Mus musculus Hemk2 (Methyltransferase HEMK2)

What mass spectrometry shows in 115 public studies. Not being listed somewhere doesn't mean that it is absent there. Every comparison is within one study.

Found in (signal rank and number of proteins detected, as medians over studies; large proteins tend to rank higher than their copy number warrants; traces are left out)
MIN6 cells	rank 450 of 8300 (1 study)
skeletal muscle	rank 2200 of 7500 (2 studies, 280 to 4200)
lens fiber cells	rank 1300 of 2400 (1 study)
anterior presomitic mesoderm	rank 2400 of 7500 (1 study)
posterior presomitic mesoderm	rank 2400 of 7400 (1 study)
somites	rank 2600 of 7500 (1 study)
primary myoblasts	rank 2400 of 6000 (1 study)
C2C12 myotubes	rank 2100 of 3600 (1 study)
neuroblastoma tumor	rank 3300 of 8200 (2 studies, 2500 to 4100)
gonadal adipose tissue	rank 2900 of 6400 (1 study)
BV-2 cells	rank 3300 of 8100 (1 study)
cortex	rank 3100 of 6700 (1 study)
cardiac outflow tract	rank 3000 of 6200 (1 study)
gastruloids	rank 2700 of 5000 (1 study)
peritoneal macrophages	rank 3200 of 6800 (1 study)
C2C12 cells	rank 3400 of 7200 (1 study)
B cells	rank 3500 of 7500 (1 study)
right ventricle	rank 2800 of 4800 (2 studies, 2700 to 2900)
left ventricle	rank 2800 of 4800 (3 studies, 2500 to 3800)
CD8+ T cells	rank 3500 of 7100 (4 studies, 3200 to 4000)
hypothalamus	rank 3300 of 6300 (3 studies, 2900 to 4100)
subcutaneous white adipose tissue	rank 3300 of 6100 (3 studies, 2600 to 5100)
soleus muscle	rank 2900 of 4700 (2 studies)
heart	rank 2900 of 4600 (9 studies, middle half 2900 to 3300)
spinal cord stem cell cultures	rank 3900 of 7700 (1 study)
muscle stem cells	rank 3700 of 6900 (1 study)
pancreatic islets	rank 3800 of 7000 (2 studies, 3600 to 3900)
retina	rank 4000 of 7700 (1 study)
cortical cultures	rank 2900 of 4200 (1 study)
frontal cortex	rank 2900 of 4200 (1 study)
activated B cells	rank 4100 of 7800 (2 studies)
brain	rank 3800 of 6700 (11 studies, middle half 3200 to 4800)
IMG microglial cells	rank 4300 of 8100 (1 study)
immortalized bone marrow-derived macrophages	rank 3800 of 6300 (1 study)
gonadal white adipocytes	rank 4200 of 7600 (1 study)
glomerulus	rank 3800 of 6300 (1 study)
spleen	rank 4400 of 8300 (5 studies, 3600 to 5100)
ovary	rank 4300 of 7900 (1 study)
LM3 cells	rank 3700 of 5800 (1 study)
podocytes	rank 4200 of 7400 (1 study)
kidney	rank 4100 of 6800 (5 studies, 2400 to 5500)
thalamus	rank 4700 of 8800 (1 study)
glomeruli	rank 5000 of 9700 (1 study)
CD4+ T cells	rank 4100 of 6500 (2 studies, 3400 to 4700)
cerebral cortex	rank 4200 of 6800 (2 studies, 3400 to 5000)
embryonic fibroblasts	rank 4200 of 6900 (7 studies, 1900 to 4900)
hippocampus	rank 4400 of 7300 (6 studies, 3000 to 5000)
nucleus accumbens	rank 3700 of 5400 (1 study)
RAW264.7 cells	rank 4000 of 6200 (1 study)
testis	rank 5100 of 9500 (2 studies, 4200 to 6000)
pluripotent stem cells	rank 4400 of 7000 (1 study)
hippocampal neurons	rank 4500 of 7300 (2 studies, 3500 to 5600)
round spermatids	rank 4500 of 7000 (1 study)
splenic red pulp macrophages	rank 4400 of 6400 (1 study)
embryo head	rank 4700 of 7400 (1 study)
cytotoxic T cells	rank 4500 of 6600 (1 study)
embryonic stem cells	rank 4600 of 6600 (2 studies, 4100 to 5000)
lung	rank 5100 of 8200 (4 studies, 1800 to 5600)
spermatocytes	rank 4700 of 7000 (1 study)
visceral adipose tissue	rank 5300 of 8700 (1 study)
liver	rank 4900 of 7200 (7 studies, 2500 to 6200)
subcutaneous adipose tissue	rank 5400 of 8700 (1 study)
blood progenitor cells	rank 5300 of 8300 (1 study)
cortical neurons	rank 5400 of 8600 (1 study)
stomach	rank 5300 of 8000 (2 studies, 5200 to 5300)
bone marrow	rank 5200 of 7600 (2 studies, 4400 to 6000)
B16-F10 cells	rank 5200 of 7400 (1 study)
colon	rank 5900 of 9400 (2 studies, 5800 to 5900)
striatum	rank 6100 of 8800 (1 study)

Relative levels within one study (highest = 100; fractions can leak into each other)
BV-2 cells 100, microglia 16, cultured microglia 6
fractions of neural stem cells: cytosol 100, whole 48, nucleus 5

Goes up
Beng50 vs untreated, wild-type cells [cultured mouse cells with wild-type ZNG1]: quantified only in WT Beng50 (n=4)
72 h vs 0 h [mouse embryonic stem cell-derived gastruloids]: quantified only in 72 h (n=3)
96 h vs 0 h [mouse embryonic stem cell-derived gastruloids]: quantified only in 96 h (n=3)
120 h vs 0 h [mouse embryonic stem cell-derived gastruloids]: quantified only in 120 h (n=3)
liver-specific Lonp1 knockout vs wild type [liver of mice]: 2.4× (n=3)
zygotene vs leptotene spermatocytes [sorted male germ cells from mouse testis]: 2.1× (n=3)

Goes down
anti-IgM (40 h) vs naive [B cells purified from lymph nodes of adult C57BL/6 mice]: 2.1× (n=3)
LPS (48 h) vs untreated, wild type [bone marrow-derived macrophages from mice]: 8× (n=3)
CD3/CD28 stimulation for 48 h vs not stimulated, Foxk1 knockout [CD8+ T cells from wild-type mice]: 2.2× (n=4)
IL-4 vs untreated [cultured primary mouse mast cells]: 1.5× (n=4)
postnatal day 5 vs day 2 [oocytes isolated from mouse ovaries]: 2.2× (n=6)
IFN-γ and LPS (24 h) vs untreated [mouse RAW264.7 macrophage cell line]: 5.2× (n=3, technical repeats)
LPS vs untreated, in ROSA control knockout cells [RAW264.7-Dox-Cas9 mouse macrophage cells with Cas9 induced by doxycycline]: 1.6× (n=3)
Pkp2 conditional knockout vs control [right ventricle of mice]: 1.4× (n=5)
early pachytene vs zygotene spermatocytes [sorted male germ cells from mouse testis]: 1.8× (n=3)

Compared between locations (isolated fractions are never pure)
kidney vs liver, ZT4 [Mus musculus nuclear extract]: 5.2× higher (n=3)
kidney vs liver, ZT7 [Mus musculus nuclear extract]: 4× higher (n=3)
nucleus vs whole cell input [mouse neural stem cells]: 8.8× lower (n=4)
nucleus vs cytosol [mouse neural stem cells]: 19× lower (n=4)